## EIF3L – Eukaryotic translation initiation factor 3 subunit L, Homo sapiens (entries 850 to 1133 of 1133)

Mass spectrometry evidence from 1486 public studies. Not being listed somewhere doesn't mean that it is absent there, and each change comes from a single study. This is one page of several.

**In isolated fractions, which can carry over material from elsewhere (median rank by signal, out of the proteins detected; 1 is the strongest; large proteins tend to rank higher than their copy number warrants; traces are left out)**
* cerebrospinal fluid, extracellular vesicles; rank 74 of 470 (1 study)
* HEK293F cells, sucrose cushion pellet; rank 150 of 2000 (1 study)
* RT4 cells, amyloid fraction; rank 130 of 1300 (1 study)
* fibroblasts, organelles (Homo sapiens with Murine respirovirus); rank 300 of 6700 (1 study)
* MIHA cells, extracellular vesicles; rank 160 of 1800 (1 study)
* HEK293 cells, cytosol; rank 230 of 3500 (1 study)
* fibroblasts, organelles; rank 320 of 6700 (1 study)
* SW1353 cells, ribosomes; rank 77 of 360 (1 study)
* MT-2 cells, culture medium (Homo sapiens with human T-lymphotropic virus 1); rank 120 of 830 (1 study)
* RS4;11 cells, cell surface; rank 200 of 2400 (1 study)
* NCI-H358 cells in decellularized lung scaffold, extracellular matrix extract (Homo sapiens with Rattus norvegicus); rank 240 of 3000 (1 study)
* MDA-MB-231 cells, sheddome supernatant; rank 200 of 2100 (1 study)
* HT-1197 cells, amyloid fraction; rank 170 of 1500 (1 study)
* Jurkat cells, nucleus; rank 200 of 1900 (1 study)
* K562 cells, NP-40-soluble fraction; rank 340 of 5400 (1 study)
* breast fibroblasts, extracellular vesicles; rank 160 of 1100 (1 study)
* HEK293 cells, soluble fraction; rank 320 of 4300 (1 study)
* HEK293F cells, cytoplasm; rank 370 of 5700 (1 study)
* HEK293 cells, nucleoplasm; rank 320 of 4000 (1 study)
* Jurkat cells, extracellular vesicles; rank 280 of 3100 (2 studies, 140 to 420)
* IMR-90 cells, soluble fraction; rank 430 of 7100 (1 study)
* regulatory T cells, extracellular vesicles; rank 150 of 840 (1 study)
* Huh7 cells, culture medium; rank 200 of 1400 (1 study)
* T128 cells, cell surface; rank 290 of 2800 (1 study)
* primary NK cells, extracellular vesicles; rank 230 of 1700 (1 study)
* natural killer cells, extracellular vesicles; rank 150 of 700 (1 study)
* DiFi cells, extracellular nanoparticles; rank 210 of 1300 (1 study)
* HBEC34-KT cells, culture medium; rank 420 of 5000 (1 study)
* U2OS cells, microtubule-enriched residue; rank 310 of 2800 (1 study)
* melanoma cells, 40S ribosomal subunits; rank 130 of 460 (1 study)
* HCT116 cells, cytoplasm; rank 320 of 3000 (2 studies, 290 to 360)
* hippocampus, lysis buffer extract; rank 390 of 4300 (1 study)
* BLaER1 cells, chromatin; rank 410 of 4800 (1 study)
* CD8+ T cells, extracellular vesicles; rank 140 of 580 (1 study)
* MDA-MB-468 cells, culture medium; rank 300 of 2400 (1 study)
* mammary epithelial cells, ribosomes; rank 180 of 880 (1 study)
* RPE1 cells, chromatin; rank 420 of 4600 (1 study)
* C-33 A cells, cytoplasm; rank 300 of 2300 (1 study)
* SH-SY5Y cells, cell surface; rank 300 of 2300 (1 study)
* pancreatic cancer cell lines, culture medium; rank 410 of 4100 (1 study)
* kidney organoids, cellular fraction; rank 410 of 4100 (1 study)
* LNCaP cells, extracellular vesicles; rank 400 of 3800 (1 study)
* BEAS-2B cells, cytoplasm; rank 410 of 3800 (1 study)
* HEK293F cells, cytosol; rank 350 of 2900 (1 study)
* lung cancer cell lines, culture medium; rank 420 of 4100 (1 study)
* myoblasts, membranes; rank 360 of 3000 (1 study)
* HEK293T cells, extracellular vesicles; rank 310 of 2100 (3 studies, 300 to 630)
* MT-2 cells, extracellular vesicles (Homo sapiens with human T-lymphotropic virus 1); rank 160 of 570 (1 study)
* Huh7 cells, cytoplasm; rank 520 of 5700 (1 study)
* MCF-7 cells, extracellular vesicles; rank 340 of 2400 (2 studies, 210 to 460)
* HEK293T cells, FUS droplets; rank 340 of 2400 (1 study)
* MIA PaCa-2 cells, membranes; rank 340 of 2300 (1 study)
* N/TERT keratinocytes, cell surface; rank 380 of 2800 (1 study)
* naive pluripotent stem cells, chromatin; rank 540 of 5600 (1 study)
* vascular smooth muscle cells, extracellular vesicles; rank 450 of 3900 (1 study)
* BxPC-3 cells, extracellular vesicles (Homo sapiens with Rattus norvegicus); rank 230 of 960 (1 study)
* BJ fibroblasts, protein aggregates; rank 280 of 1500 (1 study)
* virions (Zaire ebolavirus with Homo sapiens); rank 420 of 3300 (1 study)
* MDA-MB-231 cells, cytosol; rank 480 of 4200 (1 study)
* HUVEC, culture medium; rank 410 of 3100 (1 study)
* HIPEC cells, extracellular vesicles (Homo sapiens with Human betaherpesvirus 5); rank 360 of 2300 (1 study)
* HCT116 cells, nucleus; rank 440 of 3500 (3 studies, 270 to 690)
* SUIT-2 cells, culture medium; rank 330 of 1900 (1 study)
* BEAS-2B cells, nucleus; rank 460 of 3600 (1 study)
* MOLM-14 cells, extracellular vesicles; rank 420 of 2800 (1 study)
* HCT116 cells, extracellular vesicles; rank 340 of 1800 (1 study)
* HIPEC cells, extracellular vesicles; rank 380 of 2200 (1 study)
* Huh7 cells, polysomes; rank 270 of 1100 (1 study)
* foreskin fibroblasts, cytoplasm; rank 620 of 5900 (1 study)
* AC16 cells, extracellular vesicles; rank 360 of 2000 (1 study)
* MDA-MB-231 cells, culture medium; rank 430 of 2800 (2 studies, 260 to 600)
* colorectal cancer cell lines, culture medium; rank 520 of 4100 (1 study)
* IMR-90 cells, insoluble fraction; rank 720 of 7300 (1 study)
* fibroblasts, cytosol; rank 660 of 6100 (1 study)
* fibroblasts, cytosol (Homo sapiens with Murine respirovirus); rank 680 of 5900 (1 study)
* KE-37 cells, centrosomes; rank 490 of 3000 (1 study)
* HEK293 cells, culture medium; rank 390 of 1900 (2 studies, 340 to 440)
* keratinocytes, culture medium; rank 360 of 1600 (1 study)
* cancer-associated fibroblasts, culture medium; rank 580 of 4100 (1 study)
* trophectoderm stem cells, nanovesicles; rank 410 of 2100 (1 study)
* liver, microsomes; rank 570 of 3800 (1 study)
* LoVo cells, extracellular vesicles; rank 410 of 2000 (1 study)
* fibroblasts, nucleus; rank 750 of 6600 (1 study)
* MIA PaCa-2 cells, culture medium; rank 470 of 2600 (2 studies, 430 to 510)
* breast cancer bone metastatic cells, Dact1 condensates; rank 310 of 1100 (1 study)
* SK-OV-3 cells, extracellular vesicles; rank 320 of 1200 (1 study)
* retina, extracellular vesicles; rank 340 of 1300 (1 study)
* K562 cells, lysosomal insoluble fraction; rank 570 of 3600 (1 study)
* JEG-3 cells, extracellular vesicles (Homo sapiens with Zika virus); rank 390 of 1600 (1 study)
* MEG-01 cells, secretome; rank 470 of 2300 (1 study)
* A549 cells, culture medium; rank 520 of 2900 (2 studies, 75 to 960)
* fibroblasts, nucleus (Homo sapiens with Murine respirovirus); rank 790 of 6600 (1 study)
* ASC52telo cells, extracellular vesicles; rank 600 of 3700 (1 study)
* HNSCC cell lines, culture medium; rank 540 of 3000 (1 study)
* H522 cells, culture medium; rank 350 of 1300 (1 study)
* HEK293F cells, microsomes; rank 600 of 3500 (1 study)
* MDA-MB-231 cells, nucleus; rank 680 of 4600 (1 study)
* PANC-1 cells, culture medium; rank 540 of 2800 (1 study)
* HEK293 cells, nucleus; rank 360 of 1200 (1 study)
* cerebral cortex, synaptoneurosomes; rank 750 of 5400 (1 study)
* HEK293 cells, Sarkosyl-soluble fraction; rank 590 of 3300 (1 study)
* pancreatic stellate cells, culture medium; rank 480 of 2100 (1 study)
* HCT116 cells, culture medium; rank 510 of 2400 (2 studies, 430 to 590)
* apoptotic bodies, extracellular vesicles; rank 490 of 2200 (1 study)
* brain microvascular endothelial cells, extracellular vesicles; rank 490 of 2200 (2 studies, 390 to 590)
* SW480 cells, extracellular vesicles; rank 480 of 2000 (1 study)
* MM.1S cells, cell surface; rank 570 of 2900 (1 study)
* virions (Human betaherpesvirus 5 with Homo sapiens); rank 520 of 2300 (2 studies, 320 to 720)
* spinal cord, synaptoneurosomes; rank 800 of 5500 (1 study)
* AMO-1 cells, cell surface; rank 540 of 2400 (2 studies, 400 to 680)
* umbilical vein endothelial cells, mitochondria (Homo sapiens with Acinetobacter baumannii); rank 560 of 2600 (1 study)
* pancreatic cancer cell lines, nucleus; rank 590 of 2800 (1 study)
* A549 cells, nucleus; rank 440 of 1500 (1 study)
* HS-5 cells, culture medium; rank 500 of 1900 (1 study)
* RKO cells, culture medium; rank 530 of 2200 (1 study)
* HEK293T cells, culture medium; rank 450 of 1600 (1 study)
* JEG-3 cells, extracellular vesicles; rank 460 of 1600 (1 study)
* PANC-1 cells, extracellular vesicles; rank 580 of 2500 (1 study)
* MRC-5 cells, membranes; rank 600 of 2800 (1 study)
* LS1034 cells, culture medium; rank 870 of 5700 (1 study)
* HT-29 cells, extracellular vesicles; rank 560 of 2300 (1 study)
* engineered vascular tissue, ECM-enriched extract (guanidine); rank 1000 of 7800 (1 study)
* MDA-MB-231 cells, mitochondria; rank 530 of 2100 (1 study)
* HEK293 cells, exported nanoparticle-condensate complexes; rank 590 of 2500 (1 study)
* K562 cells, lysosomes; rank 720 of 3700 (1 study)
* iPSC-derived astrocytes, culture medium; rank 670 of 3100 (1 study)
* H1299 cells, nuclear inclusions; rank 690 of 3300 (1 study)
* trophectoderm stem cells, extracellular vesicles; rank 580 of 2300 (1 study)
* U2OS cells, mitochondria-enriched membranes; rank 750 of 3900 (1 study)
* HCT116 cells, membranes; rank 670 of 3100 (2 studies, 670 to 680)
* LAPC-4 cells, extracellular vesicles; rank 920 of 5600 (1 study)
* HUVEC, extracellular matrix deposit; rank 510 of 1700 (1 study)
* HPDE cells, culture medium; rank 540 of 2000 (1 study)
* A549 cells, early endosomes (Homo sapiens with Influenza A virus); rank 1100 of 7400 (1 study)
* KM12L4a cells, culture medium; rank 650 of 2700 (1 study)
* engineered vascular tissue, soluble extract; rank 1100 of 8100 (1 study)
* kidney organoids, extracellular matrix; rank 760 of 3500 (1 study)
* MDA-MB-231 cells, extracellular vesicles; rank 570 of 1900 (1 study)
* BV-173 cells, cell surface; rank 660 of 2500 (1 study)
* umbilical vein endothelial cells, mitochondria; rank 720 of 2900 (1 study)
* COLO 205 cells, extracellular vesicles; rank 610 of 2100 (1 study)
* L363 cells, cell surface; rank 740 of 3000 (1 study)
* breast adipose tissue, extracellular vesicles; rank 660 of 2300 (1 study)
* HEK293 cells, chromatin; rank 930 of 4500 (1 study)
* Huh7 cells, nucleus; rank 920 of 4200 (1 study)
* fetal cortex cerebroids, insoluble extracellular matrix fraction; rank 710 of 2500 (1 study)
* cerebral cortex, microvessels; rank 1100 of 6100 (1 study)
* glioblastoma cells, culture medium; rank 700 of 2400 (1 study)
* pancreatic cancer cell lines, cell surface; rank 870 of 3600 (1 study)
* BxPC-3 cells, culture medium; rank 740 of 2600 (1 study)
* iPSC-derived cortical neurons, insoluble fraction; rank 840 of 3200 (1 study)
* RPMI 8226 cells, cell surface; rank 810 of 2900 (2 studies, 680 to 940)
* PC-3 cells, extracellular vesicles; rank 910 of 3600 (1 study)
* P493-6 cells, membranes; rank 790 of 2700 (1 study)
* NGP cells, plasma membrane; rank 1100 of 5500 (1 study)
* HEK293 cells, polysome fractions 9-10; rank 820 of 2900 (1 study)
* A549 cells, late endosomes (Homo sapiens with Influenza A virus); rank 1300 of 7200 (1 study)
* SW480 cells, culture medium; rank 950 of 3700 (2 studies, 570 to 1300)
* metastatic melanoma tissue, extracellular vesicles; rank 1200 of 6000 (1 study)
* pancreatic ductal adenocarcinoma cells, secretome; rank 890 of 3100 (1 study)
* IMR-5 cells, plasma membrane; rank 1100 of 4500 (1 study)
* NCCIT cells, membranes; rank 1000 of 3400 (1 study)
* foreskin fibroblasts, nucleus; rank 1100 of 4500 (1 study)
* hippocampus, RIPA buffer extract; rank 1100 of 4200 (1 study)
* neuroblastoma xenograft, plasma membrane; rank 1200 of 4400 (1 study)
* HEK293F cells, nucleus; rank 1300 of 5100 (1 study)
* glioblastoma cells, mitochondria-associated membranes; rank 1700 of 7500 (1 study)
* 16HBE14o- cells, microvesicles (Homo sapiens with Mycobacteroides abscessus); rank 1300 of 4500 (1 study)
* SH-SY5Y cells, plasma membrane; rank 1300 of 4600 (1 study)
* iPSC-derived cardiac fibroblast matrix, decellularized extracellular matrix; rank 1600 of 5700 (1 study)

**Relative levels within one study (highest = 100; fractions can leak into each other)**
* RERF-LC-KJ cells 100, PC-3 cells 88, ABC-1 cells 29
* induced pluripotent stem cells 100, neural progenitor cells 31, cortical neurons 28
* RKO cells 100, induced pluripotent stem cells 69, HT-29 cells 46
* PNT2 cells membranes 100, SK-BR-3 cells membranes 80, Caco-2 cells membranes 27
* NCI-H1975 cells 100, A431 cells 89, NCI-H2030 cells 88, Jurkat cells 85, down to K562 cells 40
* PANC-1 cells 100, PANC-1 and stellate cell co-culture 88, pancreatic stellate cells 20
* bone marrow reticulocytes 100, reticulocytes 55
* fractions of neural stem cells: cytosol 100, whole 92, nucleus 37
* fractions of HEK293T cells: whole 100, microsomes 86, REEP5-positive ER membrane vesicles 44
* fractions of MDA-MB-231 cells: small extracellular vesicles 100, large extracellular vesicles 73, blebbisomes 62, motile vesicles 45

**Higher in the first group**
* human 22Rv1 prostate cancer cells; PeS-9 (4 µM, 48 h) vs DMSO vehicle: 1.9x (n=3)
* human bone marrow reticulocytes vs human circulating reticulocytes isolated from peripheral blood; bone marrow (immature) reticulocytes vs circulating reticulocytes: 1.7x (n=4)
* human Calu-3 cells; SARS-CoV-2 infection (24 h) vs mock: 1.4x (n=3)
* human HEK293T cells; MG132 vs DMSO in cysteine-free medium: 2.9x (n=4)
* human HEK293T cells; MLN4924 vs DMSO in cysteine-free medium: 1.7x (n=4)
* human HFFF-TERT fibroblasts, cell-surface glycoprotein enrichment; vaccinia virus infection (18 h) vs mock: 1.8x (n=2)
* intestinal biopsies (ileum or colon) from newly diagnosed, treatment-naive patients and healthy controls; Crohn's disease vs healthy control: 1.8x (n=67)
* small extracellular vesicles from the supernatant of human iPSC-derived astrocytes; TNFα and IL-1β stimulation (14 days) vs unstimulated: 1.9x (n=5)
* human induced pluripotent stem cell-derived retinal pigment epithelium monolayers; 48 h after enzymatic dissociation vs undissociated monolayer: 1.4x (n=3)
* skin biopsies of human volunteers and psoriasis patients; lesional vs normally looking skin of psoriasis patients: 1.6x (n=5)
* full-thickness skin biopsies from leg wounds of healthy older adults; 7 days after wounding vs 1 day after wounding: 1.5x (n=14)
* formalin-fixed paraffin-embedded testis biopsies from men with azoospermia; Sertoli cell only syndrome vs obstructive azoospermia with normal spermatogenesis: 2.6x (n=9)
* culture supernatant of human THP-1 cells; TNF plus cycloheximide (24 h) vs before treatment: 4.6x (n=4)
* human U-2 OS osteosarcoma cells; IFN-γ (24 h) vs untreated control at 24 h: 1.6x (n=3)

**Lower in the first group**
* human A375 melanoma cells; vemurafenib (24 h) vs untreated: 1.5x (n=3)
* human BT-549 breast cancer cells vs human MCF-10A breast epithelial cells; BT-549 triple-negative breast cancer cells vs non-tumorigenic MCF-10A cells: 1.5x (n=9)
* 10-week cortical organoids differentiated from human induced pluripotent stem cells vs human induced pluripotent stem cells (UCLiOO017-A-1 line); cortical organoids (IDMA medium) vs undifferentiated iPSCs: 2.5x (n=3)
* 10-week cortical organoids differentiated from human induced pluripotent stem cells vs human induced pluripotent stem cells (UCLiOO017-A-1 line); cortical organoids (BrainPhys medium) vs undifferentiated iPSCs: 2.5x (n=3)
* human neocortex-derived neuroepithelial stem cell cultures; 30 days of differentiation vs undifferentiated stem cells: 1.8x (n=3)
* human neocortex-derived neuroepithelial stem cell cultures; 60 days of differentiation vs undifferentiated stem cells: 2x (n=3)
* human neocortex-derived neuroepithelial stem cell cultures; 90 days of differentiation vs undifferentiated stem cells: 2.2x (n=3)
* human neocortex-derived neuroepithelial stem cell cultures; 120 days of differentiation vs undifferentiated stem cells: 1.8x (n=2)
* conditioned medium of human DiFi colorectal cancer cells; 3D bioreactor vs 2D plate culture, supermeres: 6x (n=3)
* embryoid bodies differentiated from human hi12 iPSCs vs human hi12 induced pluripotent stem cells; embryoid bodies vs iPSCs: 1.3x (n=3)
* nuclear fraction of primary human foreskin fibroblasts; HSV-1 RF (3 h) vs mock: 1.6x (n=3)
* human induced pluripotent stem cells undergoing hepatogenic differentiation; day 12 of hepatogenic differentiation vs day 0 undifferentiated: 2.1x (n=4)
* human induced pluripotent stem cells undergoing hepatogenic differentiation; day 12 of HC3X differentiation vs day 0 undifferentiated: 2.5x (n=4)
* human induced pluripotent stem cells undergoing hepatogenic differentiation; day 20 of HC3X differentiation vs day 0 undifferentiated: 2.5x (n=4)
* human HL-60 cells; ATRA (10 µM, 72 h) vs no ATRA, wild type: 1.8x (n=2)
* human HT-29 colorectal adenocarcinoma cells; 50 µM mitragynine (24 h) vs DMSO vehicle: 2.3x (n=5)
* polysomes isolated from human Huh7 cells; poliovirus (3 h) vs mock: 3.1x (n=3)
* polysomes isolated from human Huh7 cells; poliovirus (4 h) vs mock: 2.5x (n=3)
* human imBMEP-A immortalized bone marrow erythroid progenitor cells; day 7 vs day 0 of differentiation: 1.6x (n=8)
* induced hepatocytes differentiated from human iPSCs in culture vs human induced pluripotent stem cells; induced hepatocytes vs iPSCs, both control: 1.6x (n=5)
* human hiPSC-derived Ngn2-induced neurons vs human hiPSCs; Ngn2-induced neurons (18 days) vs hiPSCs: 3.7x (n=2)
* human iPSC-derived NGN2-induced glutamatergic neurons; differentiation time point 10 vs time point 1: 2.2x (n=2)
* H9 human embryonic stem cells differentiating into induced neurons by NGN2 induction; day 6 vs day 0 of neuronal differentiation: 1.4x (n=2)
* H9 human embryonic stem cells differentiating into induced neurons by NGN2 induction; day 8 vs day 0 of neuronal differentiation: 2.1x (n=2)
* H9 human embryonic stem cells differentiating into induced neurons by NGN2 induction; day 10 vs day 0 of neuronal differentiation: 1.7x (n=2)
* H9 human embryonic stem cells differentiating into induced neurons by NGN2 induction; day 12 vs day 0 of neuronal differentiation: 1.5x (n=2)
* human iPSC-derived NGN2-induced glial-free excitatory neurons (igNeurons) differentiated from iPSCs; 9 days of differentiation vs undifferentiated iPSCs: 2.3x (n=3)
* human iPSC-derived NGN2-induced glial-free excitatory neurons (igNeurons) differentiated from iPSCs; day 15 vs day 9 of differentiation: 1.6x (n=3)
* human iPSC-derived NGN2-induced glial-free excitatory neurons (igNeurons) differentiated from iPSCs; day 40 neurons vs undifferentiated iPSCs: 3.6x (n=3)
* human iPSC-derived cells carrying doxycycline-inducible NGN2, cultured feeder-free; day 7 of neuronal induction vs undifferentiated iPSCs: 1.7x (n=3)
* human iPSC-derived cells carrying doxycycline-inducible NGN2, cultured feeder-free; day 14 of neuronal induction vs undifferentiated iPSCs: 2.3x (n=3)
* decellularized extracellular matrix deposited by iPSC-derived cardiac fibroblasts; pro-fibrotic conditions (no bFGF, higher seeding density) vs control (bFGF): 1.9x (n=3)
* human iPSC-derived cardiomyocytes; day 60 vs day 5 of maturation, wild type: 2.7x (n=3)
* human induced pluripotent stem cells differentiated into keratinocytes in culture; day 17 of differentiation vs day 0: 1.5x (n=5)
* human KOLF2.1J iPSCs differentiated into neurons in culture; day 7 of neuronal differentiation vs undifferentiated iPSCs: 1.5x (n=5)
* human KOLF2.1J iPSCs differentiated into neurons in culture; day 10 of neuronal differentiation vs undifferentiated iPSCs: 1.7x (n=5)
* human KOLF2.1J iPSCs differentiated into neurons in culture; day 14 of neuronal differentiation vs undifferentiated iPSCs: 2.1x (n=5)
* human KOLF2.1J iPSCs differentiated into neurons in culture; day 21 of neuronal differentiation vs undifferentiated iPSCs: 2.3x (n=5)
* human KOLF2.1J iPSCs differentiated into neurons in culture; day 28 of neuronal differentiation vs undifferentiated iPSCs: 2.4x (n=5)
* human NGN3-inducible iPSC-derived neurons (NGN3m line) differentiated in culture; day 5 vs day 0 of doxycycline-induced NGN3 differentiation: 1.8x (n=3)
* human NGN3-inducible iPSC-derived neurons (NGN3m line) differentiated in culture; day 5 vs day 3 of doxycycline-induced NGN3 differentiation: 1.8x (n=3)
* human Ff-I01 iPSCs differentiated into hepatocyte-like cells in 2D culture; day 7 of differentiation vs day 0 iPSCs: 1.7x (n=3)
* human Ff-I01 iPSCs differentiated into hepatocyte-like cells in 2D culture; day 9 of differentiation vs day 0 iPSCs: 1.5x (n=3)
* human Ff-I01 iPSCs differentiated into hepatocyte-like cells in 2D culture; day 11 of differentiation vs day 0 iPSCs: 1.6x (n=3)
* human Ff-I01 iPSCs differentiated into hepatocyte-like cells in 2D culture; day 13 of differentiation vs day 0 iPSCs: 1.8x (n=3); this study has 2 more such comparisons
* human LUHMES cells differentiated towards neurons in culture; day 15 of differentiation vs day 0, wild type: 1.9x (n=3)
* human MDA-MB-435 cells; CPYPP (10 µM, 24 h) vs untreated: 1.7x (n=2)
* WHO grade I meningioma tumour tissue from patients; formalin-fixed paraffin-embedded vs fresh frozen preservation: 1.5x (n=8)
* neural progenitor cells differentiated from human induced pluripotent stem cells vs human induced pluripotent stem cells; neural progenitor cells vs pluripotent stem cells: 3.2x (n=6)
* formalin-fixed paraffin-embedded pancreas tissue from people; acinar cell carcinoma vs normal: 1.7x (n=9)
* formalin-fixed paraffin-embedded pancreas tissue from people; pancreatoblastoma vs normal: 1.5x (n=9)
* formalin-fixed paraffin-embedded pancreas tissue from people; pancreatic ductal adenocarcinoma vs normal: 1.8x (n=9)
* human PaTu-8902 pancreatic cancer cells; 5 uM brequinar (7 days) vs DMSO: 1.4x (n=3)
* human ReNcell neural stem cells differentiated into neurons; day 3 vs day 0 of neuronal induction, 2D culture: 1.4x (n=2)
* human ReNcell neural stem cells differentiated into neurons; day 8 vs day 0 of neuronal induction, 2D culture: 1.6x (n=2)
* human ReNcell neural stem cells differentiated into neurons; day 18 vs day 0 of neuronal induction, 2D culture: 1.7x (n=2)
* human ReNcell neural stem cells differentiated into neurons; day 8 vs day 0 of neuronal induction, 3D culture: 1.4x (n=2)
* human ReNcell neural stem cells differentiated into neurons; day 18 vs day 0 of neuronal induction, 3D culture: 1.6x (n=2)
* human SH-SY5Y neuroblastoma cells; differentiated vs undifferentiated, wild type: 1.6x (n=3)
* human SH-SY5Y neuroblastoma cells infected with Trypanosoma cruzi; ST8Sia2 siRNA silencing vs transfection reagent alone, both infected with T. cruzi: 3x (n=3)
* human SH-SY5Y neuroblastoma cells; differentiation for 10 days vs undifferentiated, wild type: 1.5x (n=3)
* patient-derived SU-DIPGXIII diffuse midline glioma cells; FB23-2 (8 µM, 24 h) vs DMSO: 1.5x (n=3)
* undifferentiated human THP-1 monocytic cells; 20 nm ammonium gold nanoparticles (15 µg/mL, 24 h) vs untreated: 1.5x (n=3)
* chromatin fraction of human U2OS cells; H2O2 (60 min) vs untreated: 1.9x (n=4)
* tissue-engineered human veins; reconditioning with whole blood vs decellularized: 1.4x (n=15)

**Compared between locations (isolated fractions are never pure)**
* Homo sapiens cardiac progenitor cells extracellular vesicles; P1 subpopulation vs unfractionated bulk sEVs: 2.4x lower (n=4)
* Homo sapiens CD4+ T cells; nucleus vs cytosol, resting cells: 4.3x lower (n=3)
* Homo sapiens CD4+ T cells; membrane/organelle fraction vs cytosol, resting cells: 3.4x lower (n=3)
* cortical brain tissue of healthy adult humans; isolated cerebral vessels vs bulk cortical tissue: 8.1x higher (n=4)
* conditioned medium of human DiFi colorectal cancer cells; supermeres vs extracellular vesicle pellet, 2D culture: 2.1x lower (n=3)
* conditioned medium of human DiFi colorectal cancer cells; supermeres vs extracellular vesicle pellet, 3D culture: 12x lower (n=3)
* laser-capture microdissected formalin-fixed lung tissue from humans; fibroblastic foci vs IPF alveoli: 1.8x higher (n=12)
* Homo sapiens foreskin fibroblasts; nuclear vs cytoplasmic fraction, mock-infected: 1.7x lower (n=3)
* Homo sapiens HEK293F cells; nuclear fraction vs cytoplasmic fraction: 3.7x lower (n=4)
* Homo sapiens; HT-29 cells vs iPSCs: 1.4x lower (n=3)
* Homo sapiens; liver sinusoidal endothelial cells vs hepatocytes: 1.8x higher (n=3)
* Homo sapiens; MCF-7 vs HEK293 cells: 2.1x lower (n=3)
* extracellular vesicles from human MDA-MB-231 breast cancer cells; MoVes vs small EVs: 2.1x lower (n=3)
* human neural stem cells; nucleus vs whole cell input: 2.4x lower (n=4)
* human neural stem cells; nucleus vs cytosol: 2.6x lower (n=4)
* Homo sapiens; PC3 vs 22RV1 cells, both vehicle controls in full medium: 2.2x higher (n=2)
* Homo sapiens; RKO cells vs iPSCs: 1.4x higher (n=3)
* Homo sapiens; SCC-25 cells vs HSC-6 cells: 1.8x higher (n=3)
* human SW480 colorectal cancer cells; small extracellular vesicles vs cell lysate: 8.3x lower (n=3)
* human SW480 colorectal cancer cells; large extracellular vesicles vs cell lysate: 4.5x lower (n=3)
* human SW620 colorectal cancer cells; small extracellular vesicles vs cell lysate: 12x lower (n=3)
* human SW620 colorectal cancer cells; large extracellular vesicles vs cell lysate: 12x lower (n=3)

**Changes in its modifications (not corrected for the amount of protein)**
* S21 phosphorylation (Q9Y262): human PANC-1 pancreatic carcinoma cells; vvDD-IL2 vaccinia virus infection vs mock: 1.8x lower (n=4)
* Y40 phosphorylation (Q9Y262): human BL-2 Burkitt lymphoma cells; 30 min anti-IgM stimulation vs unstimulated, both with DMSO solvent: 1.9x higher (n=2)
* Y40 phosphotyrosine (Q9Y262): human TMD8 lymphoma cells expressing BTK; BTK L528W vs wild-type BTK, both DMSO-treated: 1.7x higher (n=2)